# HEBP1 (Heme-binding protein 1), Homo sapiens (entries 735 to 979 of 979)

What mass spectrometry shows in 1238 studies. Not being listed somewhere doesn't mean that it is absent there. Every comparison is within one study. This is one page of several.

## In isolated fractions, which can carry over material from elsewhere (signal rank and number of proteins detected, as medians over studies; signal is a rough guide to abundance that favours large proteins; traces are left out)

* cancer-associated myofibroblasts, culture medium; #200 of 1000 (1 study)
* urine, extracellular vesicles; #250 of 1300 (2 studies, 220 to 280)
* blood, depleted of abundant proteins; #200 of 710 (1 study)
* vascular smooth muscle cells, extracellular vesicles; #460 of 3900 (1 study)
* U2OS cells, mitochondria-enriched membranes; #490 of 3900 (1 study)
* fibroblasts, cytosol; #660 of 6100 (1 study)
* fibroblasts, cytosol (Homo sapiens with Murine respirovirus); #690 of 5900 (1 study)
* amniotic fluid, extracellular vesicles; #600 of 4100 (2 studies, 350 to 840)
* Caco-2 cells, culture medium; #450 of 2200 (1 study)
* MDA-MB-231 cells, membranes; #640 of 4300 (1 study)
* U2OS cells, mitochondrial membranes; #620 of 3600 (1 study)
* foreskin fibroblasts, cytoplasm; #790 of 5900 (1 study)
* pancreatic stellate cells, culture medium; #480 of 2100 (1 study)
* ASC52telo cells, extracellular vesicles; #710 of 3700 (1 study)
* LS1034 cells, culture medium; #890 of 5700 (1 study)
* MDA-MB-231 cells, cytosol; #780 of 4200 (1 study)
* MDA-MB-231 cells, extracellular vesicles; #550 of 2100 (2 studies, 490 to 610)
* liver, RIPA-soluble fraction; #600 of 2200 (1 study)
* engineered vascular tissue, soluble extract; #1200 of 8100 (1 study)
* trophectoderm stem cells, extracellular vesicles; #630 of 2300 (1 study)
* fibroblasts, mitochondria-enriched membranes; #740 of 3100 (1 study)
* HIPEC cells, extracellular vesicles; #640 of 2200 (1 study)
* COLO 205 cells, culture medium; #640 of 2200 (1 study)
* 3D bone model, culture medium; #660 of 2300 (1 study)
* ascites, extracellular vesicles; #770 of 2900 (1 study)
* angular gyrus, sarkosyl-insoluble fraction; #920 of 4000 (1 study)
* HEK293T cells, mitochondria; #770 of 2800 (1 study)
* HEK293F cells, cytoplasm; #1200 of 5700 (1 study)
* white matter, extracellular vesicles; #910 of 3500 (1 study)
* spinal cord, synaptoneurosomes; #1200 of 5500 (1 study)
* HEK293 cells, mitochondria; #1300 of 6900 (3 studies, 480 to 2000)
* liver, microsomes; #1100 of 3800 (1 study)
* angular gyrus, Sarkosyl-soluble fraction; #1200 of 4000 (1 study)
* SW480 cells, culture medium; #1500 of 5100 (1 study)
* LAPC-4 cells, extracellular vesicles; #1600 of 5600 (1 study)
* HEK293T cells, microsomes; #1800 of 6400 (1 study)
* fibroblasts, organelles (Homo sapiens with Murine respirovirus); #1900 of 6700 (1 study)
* IMR-90 cells, insoluble fraction; #2000 of 7300 (1 study)

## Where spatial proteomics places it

* mitochondrion (UniProt gives cytoplasm); Flp-In 293 cells, MRC-5 cells, HEK293 cells
* cytosol; U2OS cells, SGBS adipocytes, SGBS preadipocytes

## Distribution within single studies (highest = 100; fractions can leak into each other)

* LCC2 cells 100, HCC1187 cells 74, HCC1937 cells 72, HCC70 cells 72, down to HCC1569 cells 43
* HCC1937 cells 100, SUM185PE cells 81, MDA-MB-231 cells 75, MDA-MB-453 cells 70, down to HCC1599 cells 35
* hepatocytes 100, Kupffer cells 35, hepatic stellate cells 25, liver sinusoidal endothelial cells 18
* foreskin fibroblasts 100, induced pluripotent stem cells 38, embryoid bodies 38
* RKO cells 100, induced pluripotent stem cells 83, HT-29 cells 44
* foreskin fibroblasts 100, embryoid bodies 97, embryonic stem cells 44
* Caki-2 cells 100, ACHN cells 83, Caki-1 cells 71, A-498 cells 49, down to ECRF24 cells 35
* PL-21 cells 100, SET-2 cells 96, UT-7 cells 85, ML-2 cells 63, down to SIG-M5 cells 14
* SK-MEL-3 cells 100, G-361 cells 60, SK-MEL-1 cells 60, SH-4 cells 43, down to A375 cells 23
* ALL-PO cells 100, COG-LL-355h cells 95, Kasumi-10 cells 83, TMD5 cells 83, down to DND-41 cells 13
* KYSE-270 cells 100, TT cells 69, SU.86.86 cells 65, COR-L24 cells 47
* foreskin fibroblasts 100, 2102Ep cells 79, embryonic stem cells 30
* HUVEC 100, iPSC-derived endothelial cells 37, induced pluripotent stem cells 22
* fractions of trophectoderm stem cells: extracellular vesicles 100, whole 33
* CAL-33 cells 100, HEK293T cells 76, SK-N-AS cells 70, Jurkat cells 14
* HuH-6 cells 100, SNU-387 cells 54, Huh7 cells 53, PH5CH hepatocytes 29, down to HuH-1 cells 13
* MCF7 cells 100, A431 cells 87, BLM cells 84, LPS141 cells 51, down to K562 cells 7
* HPAC cells 100, MIA PaCa-2 cells 52, SW1990 cells 42, AsPC-1 cells 34, down to Panc 10.05 cells 19
* LNCaP cells 100, HepG2 cells 82, U2OS cells 71, A549 cells 63, down to Jurkat cells 8
* Huh-6 cells 100, Huh7 cells 53, SNU-387 cells 53, PH5CM-LTb1 cells 43, down to HuH-1 cells 13
* NCI-H23 cells culture medium 100, NCI-H1437 cells culture medium 46, NCI-H1975 cells culture medium 43
* pancreatic stellate cells 100, PANC-1 and stellate cell co-culture 16, PANC-1 cells 8
* pancreatic stellate cells 100, PANC-1 and stellate cell co-culture 33, PANC-1 cells 18
* CaOV3 cells 100, JHOC-5 cells 77, ES-2 cells 64, IGROV1 cells 56, down to OVSAHO cells 23
* fractions of neural stem cells: cytosol 100, whole 80, nucleus 19
* NOMO-1 cells 100, MOLM-16 cells 50, K562 cells 17
* MDA-MB-231 cells 100, MCF10A cells 50, BT-549 cells 45
* terminal ileum 100, distal colon 9, proximal colon 9
* fractions of HEK293T cells: whole 100, microsomes 61, REEP5-positive ER membrane vesicles 46
* fractions of MDA-MB-231 cells: motile vesicles 100, blebbisomes 74, large extracellular vesicles 36, small extracellular vesicles 28

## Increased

* human ASC/TERT1 adipose-derived mesenchymal stem cells carrying an empty vector; osteogenic induction for 14 days vs growth medium (day 0), mock control cells: 1.7x (n=3)
* human ASC/TERT1 adipose-derived mesenchymal stem cells carrying a control shRNA vector; osteogenic induction for 14 days vs growth medium (day 0), control shRNA cells: 1.5x (n=3)
* primary human brain astrocytes cultured from healthy cortical tissue; SARS-CoV-2 infection vs mock: 1.3x (n=3)
* primary human brain astrocytes cultured from healthy cortical tissue; HIV-1 and SARS-CoV-2 co-infection vs mock: 1.3x (n=3)
* chromatin fraction of human BLaER1 cells; 24 h after induction vs uninduced, both DMSO vehicle: 3.5x (n=3)
* large extracellular vesicles isolated from blood plasma of healthy adults; 7 days storage vs immediate processing, citrate tube: 63x (n=3)
* engineered cardiac microtissues from human embryonic stem cell-derived cardiomyocytes and fibroblasts; hESC-macrophage engraftment vs no macrophages, day 3: 1.8x (n=7)
* cerebrospinal fluid from human donors; 0.1% blood spike-in vs no blood: 4.1x (n=4)
* cerebrospinal fluid from human donors; 1% blood spike-in vs no blood: 37x (n=4)
* cerebrospinal fluid from human patients; subarachnoid hemorrhage vs control: 2.2x (n=4)
* differentiated epithelial cells of human colon organoids grown in vitro vs stem cells of human colon organoids grown in vitro; differentiated cells vs stem cells: 1.7x (n=3)
* cultured human cells; STM METTL3 inhibitor vs DMSO: 1.5x (n=4)
* normal human dermal fibroblasts cultured in vitro; conversion into adipocyte-like cells vs non-converted fibroblasts: 1.6x (n=6)
* embryoid bodies differentiated from human HS980 embryonic stem cells vs human HS980 embryonic stem cells; embryoid body differentiation vs undifferentiated stem cells: 2.2x (n=3)
* laser-microdissected epithelial cells from human fallopian tube lesions and high-grade serous carcinoma; p53 signature vs FOXJ1-negative epithelium: 1.5x (n=5)
* laser-microdissected epithelial cells from human fallopian tube lesions and high-grade serous carcinoma; invasive carcinoma vs FOXJ1-negative epithelium: 1.7x (n=6)
* patient-derived GNS166 glioma stem cells cultured as adherent neural stem cell cultures; 5 µM FRB44 vs untreated: 2.4x (n=4)
* patient-derived GNS166 glioma stem cells cultured as adherent neural stem cell cultures; 5 µM FRB56 vs untreated: 2.2x (n=4)
* human GSC456 glioblastoma stem cells; YRDC knockdown vs control knockdown, both in high threonine medium: 1.4x (n=4)
* human HCC827 lung adenocarcinoma cells; gefitinib-resistant HCC827/GR vs parental HCC827: 3.3x (n=3)
* mitochondria isolated from human HEK293 cells; YME1L siRNA vs control siRNA, in wild type: 1.6x (n=3)
* human HEK293 cells grown on galactose medium; HA-tagged Orf9b expression vs mock, in TOM70 knockdown cells: quantified only in KD Orf9b (n=4)
* human HEK-293 cells with a doxycycline-inducible GFP-TDP-43 wild type transgene; doxycycline induction of GFP-TDP-43 wild type vs uninduced: 1.5x (n=4)
* human induced pluripotent stem cells undergoing hepatogenic differentiation; day 12 of hepatogenic differentiation vs day 0 undifferentiated: 3.1x (n=4)
* human induced pluripotent stem cells undergoing hepatogenic differentiation; day 12 of HC3X differentiation vs day 0 undifferentiated: 7.5x (n=4)
* human induced pluripotent stem cells undergoing hepatogenic differentiation; day 20 of HC3X differentiation vs day 0 undifferentiated: 6.9x (n=4)
* human HL-60 acute myeloid leukemia cells; venetoclax-azacitidine resistant subline vs parental: 2.1x (n=4)
* human HT-1080 cells; PSTK knockout vs wild type, both treated with BSO: 1.6x (n=5)
* NP-40-insoluble fraction of human IMR90 lung fibroblasts; replicative senescent vs proliferative: 1.6x (n=4)
* proliferative early-passage human IMR90 lung fibroblasts; Inflachromene (5 days) vs untreated: 2.1x (n=3)
* proliferative early-passage human IMR90 lung fibroblasts; serum starvation (0.01% FBS, 1 day) vs complete medium: 1.7x (n=3)
* induced hepatocytes differentiated from human iPSCs in culture vs human induced pluripotent stem cells; induced hepatocytes vs iPSCs, both control: 4.4x (n=5)
* human iPSC-derived cardiomyocytes; day 60 vs day 5 of maturation, wild type: 2.3x (n=3)
* human induced pluripotent stem cells differentiated into keratinocytes in culture; day 17 of differentiation vs day 0: 4.2x (n=5)
* human jejunal enteroids derived from adult stem cells; basal-out suspension culture vs Matrigel culture, both in differentiation medium for 6 days: 2.2x (n=4)
* human jejunal enteroids derived from adult stem cells; apical-out suspension culture vs Matrigel culture, both in differentiation medium for 6 days: 5.6x (n=4)
* adjacent non-tumour kidney tissue from patients with chromophobe renal cell carcinoma; chromophobe renal cell carcinoma tumour vs adjacent healthy kidney tissue: 3.1x (n=10)
* human LNCaP prostate cancer cells vs human RWPE-1 benign prostate epithelial cells; LNCaP prostate cancer cells vs benign RWPE-1 cells, both in MEM: 1.7x (n=3)
* monocyte-derived myeloid cells from healthy human blood donors vs monocytes from healthy human blood donors; M1 macrophages vs monocytes: 2.4x (n=3)
* monocyte-derived myeloid cells from healthy human blood donors vs monocytes from healthy human blood donors; M2 macrophages vs monocytes: 2.3x (n=3)
* human MCF10A cells; TGF-β1 (10 days) vs untreated: 1.4x (n=2)
* human MCF7 breast cancer cells; long-term estrogen-deprived (LTED) vs parental, both serum-starved and unstimulated: 4.9x (n=3)
* human MCF7 breast cancer cells; long-term estrogen-deprived (LTED) cells in their own estrogen-free medium vs parental cells in normal medium: 3.3x (n=3)
* human MCF7 breast cancer cells; long-term estrogen deprivation vs parental regular medium: 3.6x (n=3)
* human MDA-MB-231 breast cancer cells; palbociclib (7 days) vs DMSO, in serum-containing medium: 1.6x (n=2)
* human MDA-MB-231 breast cancer cells; palbociclib (7 days) vs DMSO, serum-free medium for the last 24 h: 1.8x (n=3)
* serum-free culture medium of human MDA-MB-231 breast cancer cells; palbociclib (7 days) vs DMSO: 1.8x (n=3)
* human MDA-MB-231 breast cancer cells vs human MCF-10A breast epithelial cells; MDA-MB-231 triple-negative breast cancer cells vs non-tumorigenic MCF-10A cells: 2x (n=9)
* WHO grade I meningioma tumour tissue from patients; formalin-fixed paraffin-embedded vs fresh frozen preservation: 1.7x (n=8)
* human MO3.13 oligodendroglial cell line; PMA vs untreated: 1.9x (n=3)
* extracellular vesicles secreted by human MOLM-14 acute myeloid leukemia cells; 100 nM crenolanib vs DMSO control: 1.6x (n=3)
* extracellular vesicles secreted by human MOLM-14 acute myeloid leukemia cells; 10 nM crenolanib plus 50 nM HPI-1 vs DMSO control: 1.4x (n=3)
* primary human monocyte-derived macrophages differentiated in vitro from blood CD14+ monocytes; M2a (M-CSF, then IL-4 and IL-13) vs M1 (GM-CSF, then LPS and IFN-γ): 2.8x (n=4)
* primary human monocyte-derived macrophages differentiated in vitro from blood CD14+ monocytes; M2c (M-CSF, then IL-10) vs M1 (GM-CSF, then LPS and IFN-γ): 2.3x (n=4)
* human MRC-5 lung fibroblast cells; baicalein vs control, both stimulated with TGF-β1: 5x (n=3)
* human NB1 neuroblastoma cells; ALKAL2 with lorlatinib vs ALKAL2 alone, 24 h: 1.4x (n=2)
* human OCI-Ly18 diffuse large B cell lymphoma cells; EZH2 inhibitor vs DMSO: 1.9x (n=4)
* human OCI-Ly18 diffuse large B cell lymphoma cells; DOT1L inhibitor plus EZH2 inhibitor vs DMSO: 2.5x (n=4)
* human OCI-Ly8 diffuse large B cell lymphoma cells; DOT1L inhibitor plus EZH2 inhibitor vs DMSO: quantified only in Combination (n=4)
* human high-grade serous ovarian cancer cells; MEK inhibitor (72 h) vs DMSO: 1.6x (n=3)
* pancreatic cells differentiated in vitro from human embryonic stem cell line HUES8; day 59 duct-like organoids vs day 13 pancreatic progenitors: 2.2x (n=3)
* human SEM B-cell acute lymphoblastic leukemia cells carrying an auxin-inducible degron on CTCF; CTCF degradation by IAA (24 h) vs untreated: 1.4x (n=3)
* human SEM B-cell acute lymphoblastic leukemia cells carrying an auxin-inducible degron on CTCF; CTCF degradation by IAA (48 h) vs untreated: 1.6x (n=3)
* human SH-SY5Y neuroblastoma cells; heterozygous USP7 knockout vs wild type, undifferentiated: 1.7x (n=3)
* human SH-SY5Y neuroblastoma cells; differentiated vs undifferentiated, wild type: 1.7x (n=3)
* human SH-SY5Y neuroblastoma cells; FT671 vs DMSO, undifferentiated: 3.6x (n=3)
* human SH-SY5Y neuroblastoma cells; retinoic acid in 10% FBS for 6 days vs undifferentiated: 1.9x (n=3)
* human SH-SY5Y neuroblastoma cells; retinoic acid then retinoic acid plus TPA in 10% FBS for 6 days vs undifferentiated: 1.9x (n=3)
* human SH-SY5Y neuroblastoma cells; retinoic acid in 3% FBS for 6 days vs undifferentiated: 1.9x (n=3)
* human SH-SY5Y neuroblastoma cells; retinoic acid then retinoic acid plus TPA in 3% FBS for 6 days vs undifferentiated: 1.9x (n=3)
* human SUM159 breast cancer cells; MZ1-resistant vs parental: 2.6x (n=4)
* laser-microdissected grey matter of temporal cortex from human post-mortem brain; semantic dementia vs non-demented controls: 1.5x (n=22)
* post-mortem middle temporal lobe grey matter from human donors; early-onset Alzheimer's disease vs age-matched cognitively unimpaired younger controls: 1.8x (n=11)
* culture supernatant of human THP-1 cells; TNF plus cycloheximide (4 h) vs before treatment: 2.7x (n=4)
* culture supernatant of human THP-1 cells; TNF plus cycloheximide (24 h) vs before treatment: 2x (n=4)
* PMA-differentiated human THP-1 macrophages vs human THP-1 cells; PMA-differentiated M0 macrophages vs undifferentiated THP-1 monocytes: 2.8x (n=3)
* human U251 glioblastoma cells under continuous temozolomide treatment; temozolomide for 3 days vs untreated: 1.7x (n=5)
* human U251 glioblastoma cells under continuous temozolomide treatment; temozolomide for 6 days vs untreated: 2.3x (n=5)
* human U251 glioblastoma cells under continuous temozolomide treatment; temozolomide for 10 days vs untreated: 1.8x (n=5)
* tissue-engineered human veins; reconditioning with whole blood vs decellularized: 4.1x (n=15)

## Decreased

* extracellular vesicles isolated from human amniotic fluid; term vs second trimester gestation: 2.3x (n=6)
* ascending colon biopsies from pediatric patients; ulcerative colitis affected area vs control: 2x (n=30)
* primary B cells isolated from human peripheral blood and cultured; EBV infection (2 days) vs uninfected: 1.3x (n=3)
* primary B cells isolated from human peripheral blood and cultured; EBV infection (4 days) vs uninfected: 1.5x (n=3)
* primary B cells isolated from human peripheral blood and cultured; EBV infection (7 days) vs uninfected: 2x (n=3)
* primary B cells isolated from human peripheral blood and cultured; EBV infection (14 days) vs uninfected: 2.8x (n=3)
* primary B cells isolated from human peripheral blood and cultured; EBV infection (28 days) vs uninfected: 4.1x (n=3)
* sorted CD14++CD16- classical blood monocytes of adults; ARDS vs healthy control: 2x (n=4)
* purified blood neutrophil granulocytes from humans; leukocyte adhesion deficiency vs healthy: 2.7x (n=3)
* human bone marrow reticulocytes vs human circulating reticulocytes isolated from peripheral blood; bone marrow (immature) reticulocytes vs circulating reticulocytes: 2x (n=4)
* 10-week cortical organoids differentiated from human induced pluripotent stem cells vs human induced pluripotent stem cells (UCLiOO017-A-1 line); cortical organoids (BrainPhys medium) vs undifferentiated iPSCs: 1.7x (n=3)
* conditioned medium of human DiFi colorectal cancer cells; 3D bioreactor vs 2D plate culture, supermeres: quantified only in Supermere 2D (n=3)
* microdissected parenchymal regions of pancreas from pancreatic ductal adenocarcinoma patients; neoplastic parenchyma vs histologically healthy acinar parenchyma: 1.7x (n=9)
* human Hep3B hepatoma cells with endogenous PNPLA3 (HiBiT-tagged); PNPLA3-I148M vs wild-type PNPLA3, both treated with oleic acid for 16 h: 1.3x (n=8)
* human Huh7 hepatoma cells; MERS-CoV infection (24 h) vs mock: 1.5x (n=3)
* ileal biopsies from patients with Crohn's disease; ulcer edge vs paired non-involved tissue: 1.6x (n=8)
* H9 human embryonic stem cells differentiating into induced neurons by NGN2 induction; day 8 vs day 0 of neuronal differentiation: 1.7x (n=2)
* H9 human embryonic stem cells differentiating into induced neurons by NGN2 induction; day 10 vs day 0 of neuronal differentiation: 2x (n=2)
* H9 human embryonic stem cells differentiating into induced neurons by NGN2 induction; day 12 vs day 0 of neuronal differentiation: 1.4x (n=2)
* human iPSC-derived NGN2-induced glial-free excitatory neurons (igNeurons) differentiated from iPSCs; 9 days of differentiation vs undifferentiated iPSCs: 6.2x (n=3)
* human iPSC-derived NGN2-induced glial-free excitatory neurons (igNeurons) differentiated from iPSCs; day 40 neurons vs undifferentiated iPSCs: 2.1x (n=3)
* human iPSC-derived cells carrying doxycycline-inducible NGN2, cultured feeder-free; day 7 of neuronal induction vs undifferentiated iPSCs: 2.1x (n=3)
* human iPSC-derived cells carrying doxycycline-inducible NGN2, cultured feeder-free; day 14 of neuronal induction vs undifferentiated iPSCs: 2.1x (n=3)
* human induced pluripotent stem cells 201B7 vs human dermal fibroblasts HDF1388 in culture; iPSC 201B7 vs parental dermal fibroblasts: 3.4x (n=3)
* infrarenal abdominal aorta tissue from human adults; aneurysm tissue without thrombus vs control aorta: 2.4x (n=5)
* laser-microdissected inner epidermis (excluding stratum corneum) of human skin biopsies; lesional vs non-lesional skin of psoriasis patients: 1.7x (n=8)
* human induced pluripotent stem cells differentiated into keratinocytes in culture; passage 0 vs day 17 of differentiation: 1.7x (n=5)
* human KOLF2.1J iPSCs differentiated into neurons in culture; day 3 of neuronal differentiation vs undifferentiated iPSCs: 2.1x (n=5)
* human KOLF2.1J iPSCs differentiated into neurons in culture; day 7 of neuronal differentiation vs undifferentiated iPSCs: 3.5x (n=5)
* human KOLF2.1J iPSCs differentiated into neurons in culture; day 10 of neuronal differentiation vs undifferentiated iPSCs: 2.8x (n=5)
* human KOLF2.1J iPSCs differentiated into neurons in culture; day 14 of neuronal differentiation vs undifferentiated iPSCs: 2.4x (n=5); this study has 2 more such comparisons
* human Ff-I01 iPSCs differentiated into hepatocyte-like cells in 2D culture; day 4 of differentiation vs day 0 iPSCs: 1.8x (n=2)
* human Ff-I01 iPSCs differentiated into hepatocyte-like cells in 2D culture; day 7 of differentiation vs day 0 iPSCs: 3.2x (n=3)
* human Ff-I01 iPSCs differentiated into hepatocyte-like cells in 2D culture; day 9 of differentiation vs day 0 iPSCs: 2.6x (n=3)
* human Ff-I01 iPSCs differentiated into hepatocyte-like cells in 2D culture; day 11 of differentiation vs day 0 iPSCs: 2.4x (n=3); this study has 2 more such comparisons
* human K029A melanoma cells; chronic BRAF-inhibitor resistant vs parental, both DMSO-treated: 5.2x (n=3)
* immortalized human KM155C25 skeletal muscle satellite cells; differentiation day 2 (48 h) vs proliferating myoblasts (day -1): 1.3x (n=3)
* immortalized human KM155C25 skeletal muscle satellite cells; differentiation day 3 (72 h) vs proliferating myoblasts (day -1): 1.5x (n=3)
* immortalized human KM155C25 skeletal muscle satellite cells; differentiation day 4 (96 h) vs proliferating myoblasts (day -1): 1.5x (n=3)
* liver tissue from patients with hepatocellular carcinoma; hepatocellular carcinoma tumor vs adjacent non-tumor tissue: 2.2x (n=124)
* formalin-fixed paraffin-embedded liver tissue from patients with hepatocellular carcinoma; lymphocyte-rich hepatocellular carcinoma vs adjacent normal tissue: 1.9x (n=13)
* immune cell-depleted cell pellets (tumor, hepatocyte and stromal cells) from liver tissue of patients with hepatocellular carcinoma; hepatocellular carcinoma tumor vs adjacent non-tumorous liver: 1.6x (n=29)
* lung tissue of non-small cell lung cancer patients; lung tumor vs normal tumor-adjacent tissue: 1.5x (n=25)
* early-stage non-small cell lung cancer tumours; large cell neuroendocrine carcinoma vs adenocarcinoma: 1.4x (n=10)
* surface proteins of human monocyte-derived macrophages differentiated in culture from CD14+ blood monocytes; interleukin-4 (M2a polarisation) vs M-CSF-only control: 1.7x (n=2)
* in vitro polarized macrophages derived from blood monocytes of healthy donors; M1 polarization (LPS + IFN-gamma) vs M2 polarization (IL-4 + IL-13): 2.7x (n=3)
* formalin-fixed paraffin-embedded pancreas tissue from people; pancreatic ductal adenocarcinoma vs normal: 1.8x (n=9)
* undifferentiated human THP-1 monocytic cells; 20 nm ammonium gold nanoparticles (15 µg/mL, 24 h) vs untreated: 1.7x (n=3)
* human THP-1 cells; Semliki Forest virus infection vs mock: 2.4x (n=4)
* laser-microdissected formalin-fixed post-mortem human brain tissue; MS chronic inactive lesion vs control white matter: 2.9x (n=3)

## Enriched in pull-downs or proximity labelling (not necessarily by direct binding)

* anti-FLAG pull-downs from human 293 cells transfected with FLAG-AK2 vs anti-FLAG pull-downs from human 293 cells transfected with empty vector; FLAG-AK2 pull-down vs empty vector pull-down, both SDA crosslinked in cells: 2.3x (n=3)
* StcE E447D mucin pull-downs from human K562 leukemia cell lysate vs human K562 leukemia cell lysate; StcE E447D pull-down vs unenriched lysate: 9.3x (n=3)
* StrepTactin pull-downs from in vitro translation reactions in rabbit reticulocyte lysate; TwinStrep-CCT5 pull-down vs mock translation: quantified only in CCT5 bait (n=3)
* streptavidin-type (NeutrAvidin) enrichment of probe-labelled proteins from human SJSA-1 cells; OB-b3 probe vs parent compound OB-b alone: quantified only in probe (n=4)

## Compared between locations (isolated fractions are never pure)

* extracellular vesicles isolated by density gradient from postmortem brain tissue of individuals with Alzheimer's disease; density fraction 4 (endo-lysosomal-enriched EVs) vs fraction 1 (plasma membrane-enriched EVs): 1.8x lower (n=8)
* extracellular vesicles isolated by density gradient from postmortem brain tissue of individuals with Alzheimer's disease; density fraction 8 vs fraction 1: 3.1x lower (n=5)
* archival FFPE triple-negative breast cancer tissue, laser-microdissected cellular neighborhoods; immune-enriched vs tumor-enriched cellular neighborhood: 1.5x higher (n=4)
* Homo sapiens culture medium; CAF secretome vs colorectal cancer cell secretome: 1.5x higher (n=9)
* cortical brain tissue of healthy adult humans; isolated cerebral vessels vs bulk cortical tissue: 5.8x lower (n=4)
* conditioned medium of human DiFi colorectal cancer cells; supermeres vs extracellular vesicle pellet, 2D culture: quantified only in Supermere 2D (n=3)
* Homo sapiens; embryonic stem cells vs foreskin fibroblasts: 3.2x lower (n=3)
* laser-microdissected epithelial cells from human fallopian tube lesions and high-grade serous carcinoma; FOXJ1-positive vs FOXJ1-negative epithelium: 1.8x lower (n=25)
* laser-capture microdissected formalin-fixed lung tissue from humans; fibroblastic foci vs IPF alveoli: 3.2x lower (n=12)
* Homo sapiens; fibroblasts vs iPSCs: 2.6x higher (n=3)
* Homo sapiens; foreskin fibroblasts vs H9 embryonic stem cells: 1.6x higher (n=3)
* Homo sapiens; foreskin fibroblasts vs HS980 embryonic stem cells: 2.2x higher (n=3)
* Homo sapiens foreskin fibroblasts; nuclear vs cytoplasmic fraction, mock-infected: 6.4x lower (n=3)
* Homo sapiens; immortalized HCMEC/D3 cells vs primary HBMVEC: 1.6x lower (n=3)
* Homo sapiens HEK293F cells; nuclear fraction vs cytoplasmic fraction: 5.6x lower (n=4)
* human HEK293T cells expressing cleavable epitope-tagged REEP5; microsomes vs cell lysate: 1.7x lower (n=3)
* Homo sapiens; hepatic stellate cells vs hepatocytes: 3.4x lower (n=3)
* Homo sapiens; HT-29 cells vs iPSCs: 1.8x lower (n=3)
* Homo sapiens; HUVECs vs iPSCs: 3.7x higher (n=3)
* Homo sapiens; hiPS cells vs HEK293 cells, both carrying inducible KRAB-dCas9: 3.3x higher (n=3)
* Homo sapiens; KURAMOCHI vs OVSAHO cells: 1.5x higher (n=6)
* Homo sapiens; KURAMOCHI vs CAOV3 cells: 2.9x lower (n=6)
* Homo sapiens; liver sinusoidal endothelial cells vs hepatocytes: 4.2x lower (n=3)
* extracellular vesicles from human MDA-MB-231 breast cancer cells; MoVes vs small EVs: 3.6x higher (n=3)
* Homo sapiens; monocytes vs CD8+ T cells: 4x higher (n=4)
* human neural stem cells; nucleus vs whole cell input: 3.8x lower (n=4)
* human neural stem cells; nucleus vs cytosol: 4.5x lower (n=4)
* Homo sapiens; hSYN1::dTomato+ neurons vs SOX2::EGFP+ progenitors at day 40: 1.9x lower (n=3)
* Homo sapiens; hSYN1::dTomato+ neurons vs SOX2::EGFP+ progenitors at day 60: 2.5x lower (n=3)
* Homo sapiens; hSYN1::dTomato+ neurons vs SOX2::EGFP+ progenitors at day 90: 2x lower (n=3)
* Homo sapiens; islets vs exocrine tissue, non-pregnant: 1.7x lower (n=6)
* Homo sapiens; fibroblast-like synoviocytes vs mesenchymal stromal cells: 1.6x higher (n=5)
* Homo sapiens trophectoderm stem cells; extracellular vesicles vs whole cell lysate: 3.3x higher (n=6)
* Homo sapiens; whole adipose tissue vs stromal vascular fraction: 1.7x higher (n=7)
* laser-microdissected formalin-fixed post-mortem human brain tissue; white matter vs cortex in control brain: 3.4x higher (n=3)

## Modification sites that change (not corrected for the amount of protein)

* K118 acetylation (Q9NRV9): human HAP1 cells; MS-275 (3 µM, 24 h) vs untreated: 1.3x higher (n=3)
* K40 acetylation (Q9NRV9): human HAP1 cells; MS-275 (3 µM, 24 h) vs untreated: 1.5x higher (n=3)
* K40 acetylation (Q9NRV9): human HAP1 cells; HDAC3 knockout with catalytically inactive HDAC3 vs wild type: 1.5x lower (n=3)
* K64 acetylation (Q9NRV9): human HAP1 cells; MS-275 (3 µM, 24 h) vs untreated: 1.4x higher (n=3)
* K64 acetylation (Q9NRV9): human HAP1 cells; HDAC3 knockout with catalytically inactive HDAC3 vs wild type: 1.4x lower (n=3)
* S12 phosphorylation (Q9NRV9): human cardiac myocytes (HCM) in culture; 10% serum (10 min) vs untreated: 2.9x higher (n=4)